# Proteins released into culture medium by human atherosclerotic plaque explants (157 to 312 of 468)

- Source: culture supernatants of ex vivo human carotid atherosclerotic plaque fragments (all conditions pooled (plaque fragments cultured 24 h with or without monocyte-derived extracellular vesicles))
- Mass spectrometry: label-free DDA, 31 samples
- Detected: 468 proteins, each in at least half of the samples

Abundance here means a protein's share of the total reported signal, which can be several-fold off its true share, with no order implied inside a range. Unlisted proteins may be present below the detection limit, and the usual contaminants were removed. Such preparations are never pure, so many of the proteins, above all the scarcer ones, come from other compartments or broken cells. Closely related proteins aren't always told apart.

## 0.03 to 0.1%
- Alpha-1B-glycoprotein (A1BG) [P04217]
- Actin-related protein 3 (ACTR3) [P61158]
- Angiogenin (ANG) [P03950]
- Apolipoprotein C-I (APOC1) [P02654]
- Apolipoprotein D (APOD) [P05090]
- Actin-related protein 2/3 complex subunit 1B (ARPC1B) [O15143]
- Actin-related protein 2/3 complex subunit 2 (ARPC2) [O15144]
- Actin-related protein 2/3 complex subunit 4 (ARPC4) [P59998]
- Beta-2-microglobulin (B2M) [P61769]
- Complement C1r subcomponent (C1R) [P00736]
- Complement component C8 alpha chain (C8A) [P07357]
- Complement component C8 beta chain (C8B) [P07358]
- Complement component C8 gamma chain (C8G) [P07360]
- Carbonic anhydrase 1 (CA1) [P00915]
- Macrophage-capping protein (CAPG) [P40121]
- CD5 antigen-like (CD5L) [O43866]
- Complement factor H-related protein 1 (CFHR1) [Q03591]
- Collagen alpha-1(XV) chain (COL15A1) [P39059]
- Collagen alpha-1(VI) chain (COL6A1) [P12109]
- Cathepsin B (CTSB) [P07858]
- Dihydropyrimidinase-related protein 2 (DPYSL2) [Q16555]
- Dihydropyrimidinase-related protein 3 (DPYSL3) [Q14195]
- Fibulin-5 (FBLN5) [Q9UBX5]
- Four and a half LIM domains protein 1 (FHL1) [Q13642]
- Four and a half LIM domains protein 2 (FHL2) [Q14192]
- Glutathione peroxidase 3 (GPX3) [P22352]
- Hemoglobin subunit delta (HBD) [P02042]
- Heterogeneous nuclear ribonucleoproteins A2/B1 (HNRNPA2B1) [P22626]
- Heat shock protein HSP 90-alpha (HSP90AA1) [P07900]
- Endoplasmin (HSP90B1) [P14625]
- Endoplasmic reticulum chaperone BiP (HSPA5) [P11021]
- Immunoglobulin heavy variable 3-74 (IGHV3-74) [A0A0B4J1X5]
- Immunoglobulin kappa variable 3-15 (IGKV3-15/IGKV3D-7) [P01624]
- Immunoglobulin kappa variable 3-20 (IGKV3-20) [P01619]
- Immunoglobulin kappa variable 4-1 (IGKV4-1) [P06312]
- Immunoglobulin lambda-like polypeptide 5 (IGLL5/IGLC1) [B9A064]
- Ras GTPase-activating-like protein IQGAP1 (IQGAP1) [P46940]
- Immunoglobulin J chain (JCHAIN) [P01591]
- Kininogen-1 (KNG1) [P01042]
- LIM and SH3 domain protein 1 (LASP1) [Q14847]
- Plastin-2 (LCP1) [P13796]
- Latent-transforming growth factor beta-binding protein 1 (LTBP1) [Q14766]
- Myelin basic protein (MBP) [P02686]
- Lactadherin (MFGE8) [Q08431]
- Procollagen C-endopeptidase enhancer 1 (PCOLCE) [Q15113]
- PDZ and LIM domain protein 7 (PDLIM7) [Q9NR12]
- Phosphoglycerate mutase 1 (PGAM1) [P18669]
- Phosphoglucomutase-like protein 5 (PGM5) [Q15124]
- Myelin proteolipid protein (PLP1) [P60201]
- Peptidyl-prolyl cis-trans isomerase B (PPIB) [P23284]
- Peroxiredoxin-2 (PRDX2) [P32119]
- Prosaposin (PSAP) [P07602]
- Protein S100-A11 (S100A11) [P31949]
- Protein S100-A9 (S100A9) [P06702]
- Antithrombin-III (SERPINC1) [P01008]
- Heparin cofactor 2 (SERPIND1) [P05546]
- Alpha-2-antiplasmin (SERPINF2) [P08697]
- Superoxide dismutase [Cu-Zn] (SOD1) [P00441]
- Sorbin and SH3 domain-containing protein 1 (SORBS1) [Q9BX66]
- Sorbin and SH3 domain-containing protein 2 (SORBS2) [O94875]
- Spectrin beta chain, non-erythrocytic 1 (SPTBN1) [Q01082]
- Protein-glutamine gamma-glutamyltransferase 2 (TGM2) [P21980]
- Transketolase (TKT) [P29401]
- TPM1 [H0YNC7]
- Transitional endoplasmic reticulum ATPase (VCP) [P55072]
- 14-3-3 protein epsilon (YWHAE) [P62258]

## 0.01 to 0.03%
- Target of Nesh-SH3 (ABI3BP) [Q7Z7G0]
- Aggrecan core protein (ACAN) [P16112]
- Actin-related protein 2 (ACTR2) [P61160]
- Apolipoprotein C-III (APOC3) [P02656]
- Rho GDP-dissociation inhibitor 1 (ARHGDIA) [P52565]
- Actin-related protein 2/3 complex subunit 3 (ARPC3) [O15145]
- ATP synthase F(1) complex subunit beta, mitochondrial (ATP5F1B) [P06576]
- Complement C1s subcomponent (C1S) [P09871]
- Complement component C6 (C6) [P13671]
- Complement component C7 (C7) [P10643]
- Calumenin (CALU) [O43852]
- F-actin-capping protein subunit beta (CAPZB) [B1AK87]
- T-complex protein 1 subunit gamma (CCT3) [P49368]
- Cadherin-13 (CDH13) [P55290]
- Complement factor D (CFD) [P00746]
- Properdin (CFP) [P27918]
- Collagen alpha-1(I) chain (COL1A1) [P02452]
- Collagen alpha-1(IV) chain (COL4A1) [P02462]
- Cartilage oligomeric matrix protein (COMP) [P49747]
- Coronin-1C (CORO1C) [Q9ULV4]
- Inactive carboxypeptidase-like protein X2 (CPXM2) [Q8N436]
- Cysteine-rich protein 1 (CRIP1) [P50238]
- Cysteine-rich protein 2 (CRIP2) [P52943]
- Cysteine and glycine-rich protein 2 (CSRP2) [Q16527]
- Decorin (DCN) [P07585]
- Destrin (DSTN) [P60981]
- Elongation factor 1-gamma (EEF1G) [P26641]
- Elongation factor 2 (EEF2) [P13639]
- Coagulation factor IX (F9) [P00740]
- Filamin-binding LIM protein 1 (FBLIM1) [Q8WUP2]
- Fibulin-2 (FBLN2) [P98095]
- Four and a half LIM domains protein 3 (FHL3) [Q13643]
- Filamin-B (FLNB) [O75369]
- Fibromodulin (FMOD) [Q06828]
- Rab GDP dissociation inhibitor beta (GDI2) [P50395]
- Guanine nucleotide-binding protein G(i) subunit alpha-2 (GNAI2) [P04899]
- Guanine nucleotide-binding protein G(I)/G(S)/G(T) subunit beta-2 (GNB2) [P62879]
- Glucose-6-phosphate isomerase (GPI) [P06744]
- Glutathione S-transferase P (GSTP1) [P09211]
- Histone H1.2 (H1-2/H1-4/H1-3) [P16403]
- Hexokinase-1 (HK1) [P19367]
- HLA class I histocompatibility antigen, A alpha chain (HLA-A) [P04439]
- Heterogeneous nuclear ribonucleoprotein K (HNRNPK) [P61978]
- Haptoglobin-related protein (HPR) [P00739]
- Heat shock protein HSP 90-beta (HSP90AB1) [P08238]
- Serine protease HTRA1 (HTRA1) [Q92743]
- Immunoglobulin heavy variable 4-34 (IGHV4-34/IGHV4-59/IGHV4-38-2/…) [P06331]
- Laminin subunit gamma-1 (LAMC1) [P11047]
- Lipopolysaccharide-binding protein (LBP) [P18428]
- L-lactate dehydrogenase B chain (LDHB) [P07195]
- Lamin-B1 (LMNB1) [P20700]
- Lamin-B2 (LMNB2) [Q03252]
- Lymphocyte-specific protein 1 (LSP1) [P33241]
- Core histone macro-H2A.1 (MACROH2A1) [O75367]
- Malate dehydrogenase, cytoplasmic (MDH1) [P40925]
- Matrix Gla protein (MGP) [P08493]
- Myosin light chain 1/3, skeletal muscle isoform (MYL1) [P05976]
- Myosin regulatory light chain 12A (MYL12A/MYL12B) [P19105]
- Nucleoside diphosphate kinase B (NME2) [P22392]
- Palladin (PALLD) [Q8WX93]
- PDZ and LIM domain protein 1 (PDLIM1) [O00151]
- PDZ and LIM domain protein 3 (PDLIM3) [Q53GG5]
- PDZ and LIM domain protein 5 (PDLIM5) [Q96HC4]
- Phosphatidylethanolamine-binding protein 1 (PEBP1) [P30086]
- N-acetylmuramoyl-L-alanine amidase (PGLYRP2) [Q96PD5]
- Serum paraoxonase/arylesterase 1 (PON1) [P27169]
- Peroxiredoxin-6 (PRDX6) [P30041]
- Vitamin K-dependent protein S (PROS1) [P07225]
- Glycogen phosphorylase, brain form (PYGB) [P11216]
- RNA-binding motif protein, X chromosome (RBMX/RBMXL1) [P38159]
- Ribonuclease 4 (RNASE4) [P34096]
- Ribonuclease inhibitor (RNH1) [P13489]
- Ribosome-binding protein 1 (RRBP1) [Q9P2E9]
- Ras suppressor protein 1 (RSU1) [Q15404]
- Protein S100-A8 (S100A8) [P05109]
- Septin-2 (SEPTIN2) [Q15019]
- Septin-7 (SEPTIN7) [Q16181]
- Kallistatin (SERPINA4) [P29622]
- Adapter SH3BGRL (SH3BGRL) [O75368]
- Superoxide dismutase [Mn], mitochondrial (SOD2) [P04179]
- Metalloproteinase inhibitor 1 (TIMP1) [P01033]
- Tensin 1 (TNS1) [E9PGF5]
- Tubulin beta chain (TUBB) [P07437]
- Thioredoxin (TXN) [P10599]
- Synaptic vesicle membrane protein VAT-1 homolog (VAT1) [Q99536]
- von Willebrand factor (VWF) [P04275]
- WD repeat-containing protein 1 (WDR1) [O75083]
- 14-3-3 protein beta/alpha (YWHAB) [P31946]
- 14-3-3 protein gamma (YWHAG) [P61981]
- Zyxin (ZYX) [Q15942]